**Oryza sativa Peroxidase 1 (PRX74)**

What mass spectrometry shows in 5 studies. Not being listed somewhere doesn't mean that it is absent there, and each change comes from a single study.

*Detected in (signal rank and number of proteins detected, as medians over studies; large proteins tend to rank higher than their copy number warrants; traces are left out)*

- shoot (Oryza sativa with Rhizoctonia solani) — #690 of 4300 (1 study)
- shoot — #700 of 4300 (1 study)
- leaf — #1200 of 5200 (4 studies, 850 to 2500)

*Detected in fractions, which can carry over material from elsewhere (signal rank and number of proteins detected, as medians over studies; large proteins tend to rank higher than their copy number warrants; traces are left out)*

- shoot, extracellular vesicles — #920 of 3900 (1 study)